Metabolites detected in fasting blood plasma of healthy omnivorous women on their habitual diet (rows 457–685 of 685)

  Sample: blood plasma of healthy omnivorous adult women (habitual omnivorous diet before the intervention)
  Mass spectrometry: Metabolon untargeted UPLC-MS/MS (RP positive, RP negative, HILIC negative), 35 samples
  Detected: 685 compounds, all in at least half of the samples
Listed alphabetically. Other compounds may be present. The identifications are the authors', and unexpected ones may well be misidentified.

  N-Acetylphenylalanine
  N-Acetylputrescine
  N-Acetylserine
  N-Acetyltaurine
  N-Acetylthreonine
  N-Acetyltryptophan
  N-Acetyltyrosine
  N-Acetylvaline
  N-Carbamoylalanine
  N-delta-Acetylornithine
  N-Formylanthranilic acid
  N-Formylmethionine
  N-Formylphenylalanine
  N-Methylproline
  N-Oleoyltaurine
  N-Oxalylglycine
  N-Palmitoylglycine
  N1-Acetylspermidine or N8-Acetylspermidine
  N1-Methyl-2-pyridone-5-carboxamide
  N1-Methyl-4-pyridone-3-carboxamide
  N2,N2-Dimethylguanosine
  N2,N5-Diacetylornithine
  N4-Acetylcytidine
  N6,N6,N6-Trimethyllysine
  N6,N6-Dimethyllysine
  N6-Acetyllysine
  N6-Carbamoylthreonyladenosine
  N6-Methyllysine
  N6-Succinyladenosine
  Nicotinamide
  Nonadecanoic acid
  O-Sulfotyrosine
  Octadecadienedioic acid (tentative)
  Octadecanedioic acid
  Octadecenedioic acid
  Oleic acid or Vaccenic acid
  Oleoyl ethanolamide
  Oleoylcholine
  Ornithine
  Orotic acid
  Orotidine
  Oxalic acid
  p-Cresol glucuronide (tentative)
  p-Cresol sulfate
  Palmitic acid
  Palmitoleic acid
  Palmitoylcholine
  Pantothenic acid
  Paraxanthine
  PC 14:0/16:0
  PC 14:0/20:4 (tentative)
  PC 16:0/16:0
  PC 16:0/16:1 (tentative)
  PC 16:0/18:0
  PC 16:0/18:1
  PC 16:0/18:2
  PC 16:0/20:4
  PC 16:0/22:6
  PC 16:1/18:3 (tentative)
  PC 18:0/18:1
  PC 18:0/18:2 (tentative)
  PC 18:0/20:4
  PC 18:0/22:6
  PC 18:1/22:6 (tentative)
  PC 18:2/18:2
  PC 18:2/18:3 (tentative)
  PC 18:2/20:4 (tentative)
  PC P-16:0/16:0 (tentative)
  PC P-16:0/16:1 (tentative)
  PC P-16:0/18:1 (tentative)
  PC P-16:0/18:2 (tentative)
  PC P-16:0/20:4 (tentative)
  PE 16:0/18:1
  PE 16:0/18:2
  PE 16:0/20:4 (tentative)
  PE 16:0/22:6 (tentative)
  PE 18:0/18:1
  PE 18:0/18:2 (tentative)
  PE 18:0/20:4
  PE 18:0/22:6 (tentative)
  PE 18:1/22:6 (tentative)
  PE P-16:0/18:1 (tentative)
  PE P-16:0/18:2 (tentative)
  PE P-16:0/20:4 (tentative)
  PE P-18:0/18:1
  PE P-18:0/18:2 (tentative)
  PE P-18:0/20:4 (tentative)
  PE-Cer 18:1;O2/16:0
  Pentadecanoic acid
  Perfluorooctanesulfonic acid
  Perfluorooctanoic acid
  PG 18:0/18:1
  Phenol sulfate
  Phenylacetic acid
  Phenylacetylcarnitine
  Phenylacetylglutamine
  Phenylalanine
  Phenyllactic acid
  Phenylpyruvic acid
  Phosphate
  Phosphocholine
  Phosphoethanolamine
  PI 16:0/18:1 (tentative)
  PI 16:0/18:2
  PI 16:0/20:4 (tentative)
  PI 18:0/18:1 (tentative)
  PI 18:0/18:2
  PI 18:0/20:4
  Picolinic acid
  Pipecolic acid
  Piperine
  Pregnanediol-3-glucuronide
  Pregnenediol disulfate (tentative)
  Pregnenediol sulfate (tentative)
  Pregnenetriol disulfate (tentative)
  Pregnenetriol sulfate (tentative)
  Pregnenolone sulfate
  Pristanic acid
  Proline
  Prolylhydroxyproline
  Propionylglycine
  Propyl 4-hydroxybenzoate sulfate
  Pseudouridine
  Pyroglutamic acid
  Pyroglutamine (tentative)
  Pyrraline
  Pyruvic acid
  Quinic acid
  Quinolinic acid
  Retinol
  Ribitol
  Ribonic acid
  Ribulonic acid or Xylulonic acid or Lyxonic acid (tentative)
  S-Allylcysteine
  S-Methylcysteine
  S-Methylcysteine sulfoxide
  S-Sulfocysteine
  Salicylic acid
  Salicyluric acid
  Sarcosine
  Sebacic acid
  Serine
  Serotonin
  SM 18:0;O2/14:0 (tentative)
  SM 18:0;O2/16:0 (tentative)
  SM 18:0;O2/22:0 (tentative)
  SM 18:1;O2/14:0 or SM 16:1;O2/16:0 (tentative)
  SM 18:1;O2/16:0;O
  SM 18:1;O2/18:0
  SM 18:1;O2/18:1 or SM 18:2;O2/18:0
  SM 18:1;O2/22:0 (tentative)
  SM 18:1;O2/22:1 or SM 18:2;O2/22:0 or SM 16:1;O2/24:1 (tentative)
  SM 18:1;O2/23:0 (tentative)
  SM 18:1;O2/24:0
  SM 18:1;O2/24:1 or SM 18:2;O2/24:0 (tentative)
  SM 18:2;O2/16:0 or SM 18:1;O2/16:1 (tentative)
  SM 18:2;O2/18:1 (tentative)
  SM 18:2;O2/23:1 (tentative)
  SM 18:2;O2/24:2 (tentative)
  SM 31:1;O2 (tentative)
  SM 32:2;O2 (tentative)
  SM 33:1;O2 (tentative)
  SM 33:2;O2 (tentative)
  SM 34:1;O2
  SM 35:1;O2
  SM 36:0;O2 (tentative)
  SM 37:1;O2 (tentative)
  SM 38:0;O2 (tentative)
  SM 38:1;O2 (tentative)
  SM 38:2;O2 (tentative)
  SM 38:3;O2 (tentative)
  SM 39:1;O2 (tentative)
  SM 39:2;O2 (tentative)
  SM 40:3;O2 (tentative)
  SM 41:2;O2 (tentative)
  SM 42:3;O2 (tentative)
  SM 43:1;O2 (tentative)
  Sphingosine 1-phosphate
  Stachydrine
  Stearidonic acid
  Stearoylcholine (tentative)
  Suberic acid
  Succinic acid
  Succinylcarnitine
  Sulfate (tentative)
  Tartaric acid
  Tartronic acid
  Taurine
  Taurochenodeoxycholic acid
  Taurochenodeoxycholic acid 3-sulfate
  Taurocholenate sulfate (tentative)
  Taurocholic acid
  Taurodeoxycholic acid
  Taurodeoxycholic acid 3-sulfate
  Taurolithocholic acid 3-sulfate
  Tauromuricholic acid
  Tetradecadienedioic acid (tentative)
  Tetradecanedioic acid
  Theobromine
  Theophylline
  Thioproline
  Threonic acid
  Threonine
  Thymol sulfate
  Thyroxine
  Tiglylcarnitine
  trans-2-Hexenoylglycine
  trans-3,4-Methyleneheptanoic acid
  Tridecenedioic acid (tentative)
  Trigonelline
  Trimethylamine N-oxide
  Tryptophan
  Tryptophan betaine
  Tyramine O-sulfate
  Tyrosine
  Umbelliferone sulfate
  Uracil
  Urea
  Uric acid
  Uridine
  Ursodeoxycholic acid
  Ursodeoxycholic acid sulfate
  Valeric acid
  Valine
  Vanillactic acid
  Vanillylmandelic acid
  Xanthine
  Xanthurenic acid
  Xylose